EPA

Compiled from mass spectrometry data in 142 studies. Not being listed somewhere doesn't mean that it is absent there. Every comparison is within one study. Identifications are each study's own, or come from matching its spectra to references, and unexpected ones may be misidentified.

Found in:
- blood plasma (Homo sapiens) — 29 studies
- blood serum (Mus musculus) — 14 studies
- blood serum (Homo sapiens) — 11 studies
- blood plasma (Mus musculus) — 11 studies
- feces (Homo sapiens) — 7 studies
- cecal contents (Mus musculus) — 4 studies
- lung (Mus musculus) — 4 studies
- feces (Mus musculus) — 4 studies
- blood plasma (Rattus norvegicus) — 4 studies
- brain (Mus musculus) — 3 studies
- hippocampus (Mus musculus) — 3 studies
- liver (Mus musculus) — 3 studies
- colon (Mus musculus) — 3 studies
- skeletal muscle (Bos taurus) — 2 studies
- whole animal (Caenorhabditis elegans) — 2 studies
- platelets (Homo sapiens) — 2 studies
- blood (Homo sapiens) — 2 studies
- A375 cells (Homo sapiens) — 2 studies
- red blood cells (Homo sapiens) — 2 studies
- basal ganglia (Mus musculus) — 2 studies
- cerebellum (Mus musculus) — 2 studies
- cerebral cortex (Mus musculus) — 2 studies
- hypothalamus (Mus musculus) — 2 studies
- medulla (Mus musculus) — 2 studies
- midbrain (Mus musculus) — 2 studies
- olfactory bulb (Mus musculus) — 2 studies
- pons (Mus musculus) — 2 studies
- thalamus (Mus musculus) — 2 studies
- heart (Mus musculus) — 2 studies
- spleen (Mus musculus) — 2 studies
- colon contents (Mus musculus) — 2 studies
- bone marrow-derived macrophages (Mus musculus) — 2 studies
- right ventricle (Rattus norvegicus) — 2 studies
- feces (microbial community with Homo sapiens) — 2 studies
- follicular fluid (Bos taurus) — 1 study
- corpus luteum (Bos taurus) — 1 study
- blood serum (Bos taurus) — 1 study
- cultured cells (Breviolum minutum) — 1 study
- MDCK cells (Canis lupus familiaris) — 1 study
- 17CM98 cells (Canis lupus familiaris) — 1 study
- Abram cells (Canis lupus familiaris) — 1 study
- Angus cells (Canis lupus familiaris) — 1 study
- Bliley cells (Canis lupus familiaris) — 1 study
- CML10C2 cells (Canis lupus familiaris) — 1 study
- CML6M cells (Canis lupus familiaris) — 1 study
- CMT12 cells (Canis lupus familiaris) — 1 study
- CMT27 cells (Canis lupus familiaris) — 1 study
- CTAC cells (Canis lupus familiaris) — 1 study
- Cindy-HSA cells (Canis lupus familiaris) — 1 study
- DH82 cells (Canis lupus familiaris) — 1 study
- Den-HSA cells (Canis lupus familiaris) — 1 study
- Kinsey cells (Canis lupus familiaris) — 1 study
- Moresco cells (Canis lupus familiaris) — 1 study
- Nike cells (Canis lupus familiaris) — 1 study
- OS24 cells (Canis lupus familiaris) — 1 study
- OSA8 cells (Canis lupus familiaris) — 1 study
- PARKS cells (Canis lupus familiaris) — 1 study
- SB cells (Canis lupus familiaris) — 1 study
- Tyler1 cells (Canis lupus familiaris) — 1 study
- Tyler2 cells (Canis lupus familiaris) — 1 study
- Yamane cells (Canis lupus familiaris) — 1 study
- head (Drosophila melanogaster) — 1 study
- scalp (Homo sapiens) — 1 study
- skeletal muscle (Homo sapiens) — 1 study
- K562 cells (Homo sapiens) — 1 study
- iPSC-derived cardiomyocytes (Homo sapiens) — 1 study
- blood serum (Homo sapiens with Plasmodium falciparum) — 1 study
- liver (Homo sapiens) — 1 study
- cerebrospinal fluid (Homo sapiens) — 1 study
- induced neurons (Homo sapiens) — 1 study
- saliva (Homo sapiens) — 1 study
- fallopian tube epithelial cells (Homo sapiens) — 1 study
- ovarian cancer cells (Homo sapiens) — 1 study
- A375-VR cells (Homo sapiens) — 1 study
- liver (Macaca fascicularis) — 1 study
- blood serum (Macaca fascicularis) — 1 study
- hepatic portal vein serum (Macaca fascicularis) — 1 study
- cultured cells (Microchloropsis gaditana) — 1 study
- RAW264.7 cells (Mus musculus) — 1 study
- proximal small intestine (Mus musculus) — 1 study
- distal small intestine (Mus musculus) — 1 study
- hindbrain (Mus musculus) — 1 study
- gastrocnemius muscle (Mus musculus) — 1 study
- spinal cord (Mus musculus) — 1 study
- cecal contents (Mus musculus with Clostridioides difficile) — 1 study
- blood (Mus musculus) — 1 study
- kidney cortex (Mus musculus) — 1 study
- small intestine contents (Mus musculus) — 1 study
- blood plasma (Mus musculus with Plasmodium chabaudi) — 1 study
- red blood cells (Mus musculus) — 1 study
- duodenum (Mus musculus) — 1 study
- skeletal muscle (tibialis anterior) (Mus musculus) — 1 study
- skeletal muscle (upper arm) (Mus musculus) — 1 study
- 4T1 cells (Mus musculus) — 1 study
- cecum (Mus musculus with Escherichia coli) — 1 study
- cecum (Mus musculus) — 1 study
- heart ventricle (Mus musculus) — 1 study
- skeletal muscle (Mus musculus) — 1 study
- subcutaneous adipose tissue (Mus musculus) — 1 study
- alveolar macrophages (Mus musculus) — 1 study
- blood CD8+ T cells (Mus musculus) — 1 study
- spleen and lymph node CD8+ T cells (Mus musculus) — 1 study
- blood serum (Mus musculus with Toxoplasma gondii) — 1 study
- peripheral blood mononuclear cells (Mus musculus) — 1 study
- spleen macrophages (Mus musculus) — 1 study
- liver macrophages (Mus musculus) — 1 study
- cultured kidney cells (Mus musculus) — 1 study
- kidney (Mus musculus) — 1 study
- colon mucosa (Mus musculus) — 1 study
- proximal small intestine contents (Mus musculus) — 1 study
- mid small intestine contents (Mus musculus) — 1 study
- distal small intestine contents (Mus musculus) — 1 study
- feces (Mus musculus with Limosilactobacillus reuteri) — 1 study
- bone marrow-derived macrophages (Mus musculus with Escherichia coli) — 1 study
- cortex (Mus musculus) — 1 study
- hippocampus (Rattus norvegicus) — 1 study
- gastrocnemius muscle (Rattus norvegicus) — 1 study
- lung (Rattus norvegicus) — 1 study
- liver (Rattus norvegicus) — 1 study
- brown adipose tissue (Rattus norvegicus) — 1 study
- white adipose tissue (Rattus norvegicus) — 1 study
- kidney (Rattus norvegicus) — 1 study
- heart (Rattus norvegicus) — 1 study
- cultured cells (Symbiodinium microadriaticum) — 1 study
- tachyzoites (Toxoplasma gondii) — 1 study
- open ocean surface seawater (microbial community) — 1 study
- feces (microbial community with Mus musculus) — 1 study

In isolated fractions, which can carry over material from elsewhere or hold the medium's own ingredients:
- spinal cord, myelin (Mus musculus) — 1 study
- bone marrow-derived macrophages, culture medium (Mus musculus) — 1 study

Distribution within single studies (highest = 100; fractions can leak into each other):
- Mus musculus: cerebellum 100, olfactory bulb 89, thalamus 85, hypothalamus 78, down to cerebral cortex 42

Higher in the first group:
- human A375 melanoma cells | vemurafenib-resistant vs parental | 12-fold (n=4)
- EDTA blood plasma of 10-month-old male db/db mice vs EDTA blood plasma of 10-month-old male db/m mice | db/db diabetic vs db/m control, both at night (ZT17) | 2.3-fold (n=3)
- plasma of mice bearing A375 human melanoma xenografts | long-chain triglyceride ketogenic diet vs control diet | 1.6-fold (n=11)
- plasma of mice bearing WM3000 human melanoma xenografts | LCT-MCT ketogenic diet vs control diet | 2.4-fold (n=12)
- plasma of mice bearing WM3311 human melanoma xenografts | long-chain triglyceride ketogenic diet vs control diet | 2.1-fold (n=10)
- plasma of mice bearing WM47 human melanoma xenografts | long-chain triglyceride ketogenic diet vs control diet | 2.1-fold (n=7)
- plasma of mice bearing WM47 human melanoma xenografts | LCT-MCT ketogenic diet vs control diet | 1.5-fold (n=7)
- blood plasma of male F344 Pirc rats | EPA-FFA vs control diet | 10-fold (n=7)
- blood plasma of male F344 Pirc rats | low-dose TP-252 vs control diet | 9.6-fold (n=7)
- blood plasma of male F344 Pirc rats | high-dose TP-252 vs control diet | 7.9-fold (n=7)
- blood plasma of male F344 Pirc rats | high-dose TP-252 plus naproxen vs control diet | 10-fold (n=7)
- serum of adult male C57BL/6J mice | antibiotic cocktail vs normal drinking water, both exposed to air | 1.6-fold (n=7)
- serum of male C57BL/6 STAM-model mice at 7 weeks of age | STZ plus high-fat diet (STAM) vs control at 7 weeks of age | 2.5-fold (n=5)
- bone marrow-derived macrophages from mice | killed Pseudomonas aeruginosa (4 h) vs untreated | 1.7-fold (n=4)
- supernatants of polarized bone marrow-derived macrophages from female mice (polarization phenotype not specified per column) | SACM (1%, 3 h) vs untreated, wild type | 22-fold (n=4)
- supernatants of polarized bone marrow-derived macrophages from male mice (polarization phenotype not specified per column) | SACM (1%, 3 h) vs untreated, wild type | 29-fold (n=5)
- activated splenic naive CD8+ T cells from male C57BL/6J mice, cultured with anti-CD3, anti-CD28 and IL-2 for 24 h | G6pd knockout vs G6pd control | 14-fold (n=3)
- cecal content of cefoperazone-treated adult C57BL/6 mice | 30 h after C. difficile challenge vs before challenge | 7.3-fold (n=7)
- cerebellum of male and female C57BL/6NCrl mice | 16 weeks vs 3 weeks old | 2.3-fold (n=16)
- tumor-adjacent normal colon of male F344 Pirc rats | EPA-FFA vs control diet | 5.1-fold (n=7)
- tumor-adjacent normal colon of male F344 Pirc rats | low-dose TP-252 vs control diet | 3.8-fold (n=7)
- tumor-adjacent normal colon of male F344 Pirc rats | high-dose TP-252 vs control diet | 8.3-fold (n=7)
- colon of female mice | high-fat diet vs low-fat diet, in wild type | 2.9-fold (n=8)
- Microchloropsis gaditana NIES 2587 cells grown in F/2 medium | high CO2 (3%) vs very-low CO2 (0.03%), 24 h | 5-fold (n=3)
- stool of healthy adult volunteers | exclusive enteral nutrition diet vs omnivore diet | 2.5-fold (n=10)
- human K562 cells | 1000 nM methotrexate (24 h) vs vehicle | 5.7-fold (n=10)
- lungs of 10-week-old female db/db mice vs lungs of 10-week-old female WT C57BL/6J mice | db/db vs WT, both exposed to room air | 2-fold (n=8)
- thioglycollate-elicited peritoneal macrophages of male mice | high cholesterol/high fat diet vs normal diet, both wild type | 7.3-fold (n=9)
- thioglycollate-elicited peritoneal macrophages of male mice | high cholesterol/high fat diet vs normal diet, both Ldlr knockout | 9.4-fold (n=9)
- thioglycollate-elicited peritoneal macrophages of male mice | Ldlr knockout vs wild type, both on normal diet | 2.3-fold (n=9)
- thioglycollate-elicited peritoneal macrophages of male mice | Ldlr knockout vs wild type, both on high cholesterol/high fat diet | 3-fold (n=9)
- right ventricular free wall of adult male rats | SC144 vs vehicle, both in monocrotaline rats | 1.7-fold (n=10)
- cooked pectoralis profundus muscle of Black Angus cattle | pasture-finished vs grain-finished | 9.9-fold (n=18)
- whole Caenorhabditis elegans worms | fasting for 4 hours vs fed ad libitum | 2.2-fold (n=3)

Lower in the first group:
- plasma of 129S1/SvImJ mice from Jackson Laboratory | high-fat diet with placebo vs chow diet | 7.6-fold (n=4)
- blood plasma of male C57BL/6 mice | high-fat diet for 10 weeks vs chow diet, both in adult mice | 5.8-fold (n=10)
- plasma of adult male mice | Dp16 vs wild type, males | 2.8-fold (n=5)
- plasma of male and female mice | Dp16 vs wild type, both on high-fat diet | 1.8-fold (n=13)
- serum of 6-week-old female CB-17 SCID mice | high-fat diet vs normal diet | 4.2-fold (n=5)
- cecal contents of 129S1/SvImJ mice | high-fat diet (placebo water) vs chow diet | 14-fold (n=4)
- cecal contents of 129S6/SvEvTac mice | high-fat diet (placebo water) vs chow diet | 18-fold (n=4)
- cecal contents of C57BL/6J mice | high-fat diet (placebo water) vs chow diet | 2.9-fold (n=3)
- colon of female mice | Pla2g10 knockout vs wild type, both on high-fat diet | 2.1-fold (n=15)
- luminal contents of the distal small intestine of C57BL/6 mice | amoxicillin vs vehicle | 2-fold (n=6)
- stool of healthy adult volunteers | vegan diet vs omnivore diet | 1.7-fold (n=8)
- stool of people with primary Clostridioides difficile infection | week 4 vs week 1 after diagnosis | 3.1-fold (n=36)
- human feces | Crohn's disease vs healthy controls | 1.8-fold (n=27)
- feces of adult C57BL/6 mice | Altered Schaedler Flora colonization vs germ-free | 1.9-fold (n=7)
- kidney cortex of adult male C57BL/6 mice | vitamin A-deficient diet vs regular chow, in wild type mice | 6.8-fold (n=4)
- kidney cortex of adult male C57BL/6 mice | TRACK transgenic vs wild type, both on regular chow | 2.2-fold (n=4)
- liver of adult mice | 11 Gy irradiation vs no irradiation, both after saline infusion | 3-fold (n=4)
- right ventricular free wall of adult male rats | monocrotaline with vehicle vs control | 1.7-fold (n=10)

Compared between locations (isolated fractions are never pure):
- Mus musculus | cerebellum vs cerebral cortex, both 16 weeks old | 3.9-fold higher (n=16)
- brain regions of 92-week-old wild-type C57BL/6N mice | cerebellum vs cerebral cortex | 2.4-fold higher (n=16)
- brain regions of 92-week-old wild-type C57BL/6N mice | olfactory bulb vs cerebral cortex | 2-fold higher (n=15)